## Sus scrofa NP_001302677.1 mitochondrial import receptor subunit TOM40 homolog

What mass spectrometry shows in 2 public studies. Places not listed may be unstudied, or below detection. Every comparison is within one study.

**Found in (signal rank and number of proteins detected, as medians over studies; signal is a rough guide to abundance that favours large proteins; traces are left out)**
skeletal muscle (thigh)  no. 1000 of 1700 (1 study)
skeletal muscle (upper arm)  no. 1100 of 1600 (1 study)
muscle satellite cells  no. 1600 of 2700 (1 study)